Homo sapiens Deformed epidermal autoregulatory factor 1 homolog (DEAF1)

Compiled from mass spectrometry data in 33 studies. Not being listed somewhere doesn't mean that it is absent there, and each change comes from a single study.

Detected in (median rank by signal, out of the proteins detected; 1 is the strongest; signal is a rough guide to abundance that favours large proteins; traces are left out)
JJN-3 cells | no. 3300 of 8400 (1 study)
CD4+ T cells | no. 3700 of 7700 (1 study)
NCI-H929 cells | no. 4200 of 8500 (1 study)
germinal vesicle oocytes | no. 3800 of 6000 (1 study)
Huh7 cells | no. 4500 of 7400 (1 study)
2-cell embryo | no. 4200 of 6100 (1 study)
Jurkat cells | no. 5200 of 7700 (1 study)
D283 Med cells | no. 6700 of 9600 (1 study)

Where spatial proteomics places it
nucleus | NCI-H1568 cells, NCI-H727 cells, HEK293 cells
nucleus, including nucleolus | HCC827 cells
nucleus, including speckles | NCI-H322 cells

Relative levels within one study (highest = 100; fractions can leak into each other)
CAL-51 cells 100, MCF7 cells 87, T47D cells 81, SUM149PT cells 76, down to HCC38 cells 50
COG-LL-394h cells 100, DND-41 cells 71, MOLT-4 cells 70, KARPAS-45 cells 69, down to CCRF-SB cells 47
fractions of neural stem cells: nucleus 100, whole 26, cytosol 21

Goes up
day 17 of differentiation vs day 0, in human induced pluripotent stem cells differentiated into keratinocytes in culture: 2.5x (n=5)

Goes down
EBV infection (4 days) vs uninfected, in primary B cells isolated from human peripheral blood and cultured: 1.6x (n=3)
EBV infection (7 days) vs uninfected, in primary B cells isolated from human peripheral blood and cultured: 1.7x (n=3)
EBV infection (14 days) vs uninfected, in primary B cells isolated from human peripheral blood and cultured: 1.6x (n=3)
EBV infection (28 days) vs uninfected, in primary B cells isolated from human peripheral blood and cultured: 1.7x (n=3)
COX6B1 knockout vs wild type, in human HEK293 cells: 1.7x (n=3)
ATP5F1B knockout vs wild type, in human HEK293 cells: 1.5x (n=3)
iPSC-derived endothelial cells (day 21) vs undifferentiated iPSCs, in human iPSC-derived endothelial cells vs human induced pluripotent stem cells: quantified only in iPSC (n=3)
500 nM brequinar (7 days) vs DMSO, in human PaTu-8902 pancreatic cancer cells: 1.4x (n=3)
5 uM brequinar (7 days) vs DMSO, in human PaTu-8902 pancreatic cancer cells: 2.2x (n=3)
hypoxia vs normoxia, both at pH 6.4, in human SW1222 colorectal cancer cells: 3x (n=3)
acidic pH 6.4 vs pH 7.4, both in hypoxia, in human SW1222 colorectal cancer cells: 2.8x (n=3)
2% DMSO vs N2B27 medium without DMSO, in human naive pluripotent stem cells differentiated in 2D culture toward trophectoderm: 1.6x

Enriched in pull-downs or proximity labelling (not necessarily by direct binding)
tLT330-BirA*Flag pull-down vs BirA*Flag alone, in streptavidin pull-downs from human HEK293 cells: 3.4x (n=3)
BirA*-PHF21A pull-down vs BirA*-NLS, in streptavidin pull-downs from human HEK293T cells transiently expressing BirA* fusion proteins: 5.7x (n=3)
TRMT112-BirA* pull-down vs BirA* alone, in BioID streptavidin pull-downs from human HEK293T cells: quantified only in TRMT112 WT (n=5)
MAFG miniTurbo pull-down (DMSO) vs NLS-miniTurbo control, in streptavidin pull-downs of biotinylated proteins from human HEK293T cells expressing miniTurbo fusions: quantified only in MAFG DMSO (n=2)
C/EBPα p30-BirA vs BirA alone, in neutravidin pull-downs of biotinylated proteins from human NB4 cells expressing BirA ligase: 2.9x (n=4)

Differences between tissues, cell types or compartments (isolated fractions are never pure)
nucleus vs cytosol, resting cells, in Homo sapiens CD4+ T cells: 8.1x higher (n=3)
nucleus vs whole cell input, in human neural stem cells: 3.7x higher (n=4)
nucleus vs cytosol, in human neural stem cells: 4.7x higher (n=4)

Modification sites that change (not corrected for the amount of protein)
S176 phosphorylation (O75398): 10% serum (10 min) vs untreated, in human DLD-1 cells: 1.8x lower (n=4)
S176 phosphorylation (O75398): cisplatin for 24 h vs untreated, V5 control cells, in human OVCAR5 ovarian cancer cells: 1.6x lower (n=4)
S176 phosphorylation (O75398): cisplatin for 24 h vs untreated, V5-CT45 cells, in human OVCAR5 ovarian cancer cells: 2.2x lower (n=4)
S176 phosphorylation (O75398): USP7 inhibitor (4 h) vs untreated, in human retinal pigment epithelial cells: 1.9x lower (n=2)
S176 phosphorylation (O75398): okadaic acid vs untreated, in human retinal pigment epithelial cells: 1.4x lower (n=3)
S176 phosphorylation (O75398): DYRK1A(WT)-SFB overexpression vs parental, in human RPE-1 retinal pigment epithelial cells: 1.5x lower (n=4)
S176 phosphorylation (O75398): kinase-dead DYRK1A(K188R)-SFB vs wild-type DYRK1A-SFB overexpression, in human RPE-1 retinal pigment epithelial cells: 1.5x higher (n=4)
S176 phosphorylation (O75398): SCF (8 min) vs untreated, in human skin-derived mast cells cultured from skin: 2.1x lower (n=3)
S176 phosphorylation (O75398): SCF (30 min) vs untreated, in human skin-derived mast cells cultured from skin: 1.7x lower (n=3)
S176 phosphorylation (O75398): SCF (8 min) vs untreated, in human skin-derived mast cells cultured from foreskin tissue: 2.1x lower (n=3)
S176 phosphorylation (O75398): SCF (30 min) vs untreated, in human skin-derived mast cells cultured from foreskin tissue: 1.7x lower (n=3)
S176 phosphorylation (O75398): LB-100 (4 µM, 12 h) vs untreated, in human SW-480 colorectal adenocarcinoma cells: 1.6x lower (n=4)
T171 phosphorylation (O75398): 30 min anti-IgM stimulation vs unstimulated, both with DMSO solvent, in human BL-2 Burkitt lymphoma cells: 1.5x higher (n=2)
T171 phosphorylation (O75398): 10% serum (10 min) vs untreated, in human BT-474 cells: 2.7x higher (n=4)
T171 phosphorylation (O75398): 10% serum (10 min) vs untreated, in human cardiac myocytes (HCM) in culture: 59x higher (n=4)
T171 phosphorylation (O75398): 10% serum (10 min) vs untreated, in human DLD-1 cells: 4.7x higher (n=4)
T312 phosphorylation (O75398): 10% serum (10 min) vs untreated, in human ML-1 cells: 14x higher (n=4)
T312 phosphorylation (O75398): vvDD-IL2 vaccinia virus infection vs mock, in human PANC-1 pancreatic carcinoma cells: 1.7x lower (n=4)
T432 phosphorylation (O75398): 10% serum (10 min) vs untreated, in human BT-474 cells: 8.9x higher (n=4)
T432 phosphorylation (O75398): 10% serum (10 min) vs untreated, in human cardiac myocytes (HCM) in culture: 7.1x higher (n=4)